**sid2 (Serine/threonine-protein kinase sid2) in Schizosaccharomyces pombe**

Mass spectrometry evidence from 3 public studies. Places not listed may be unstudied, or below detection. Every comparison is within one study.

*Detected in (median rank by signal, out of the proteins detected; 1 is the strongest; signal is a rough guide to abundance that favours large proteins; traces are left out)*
cultured cells  #1400 of 3000 (2 studies, 1300 to 1500)

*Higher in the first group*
thiamine (3 h, slp1 repression) vs no thiamine (3 h) — fission yeast p41-nmt1:slp1 cells grown in EMM — 2.1-fold (n=4)
thiamine (4 h, slp1 repression) vs 0 h — fission yeast p41-nmt1:slp1 cells grown in EMM — 2.5-fold (n=4)
thiamine (5 h, slp1 repression) vs 0 h — fission yeast p41-nmt1:slp1 cells grown in EMM — 3-fold (n=4)
thiamine (6 h, slp1 repression) vs 0 h — fission yeast p41-nmt1:slp1 cells grown in EMM — 2.8-fold (n=4)
phosphate-free medium for 4 h vs before starvation — Schizosaccharomyces pombe whole-cell lysates — 1.4-fold
phosphate-free medium for 8 h vs before starvation — Schizosaccharomyces pombe whole-cell lysates — 1.7-fold
phosphate-free medium for 12 h vs before starvation — Schizosaccharomyces pombe whole-cell lysates — 1.6-fold
phosphate-free medium for 24 h vs before starvation — Schizosaccharomyces pombe whole-cell lysates — 1.4-fold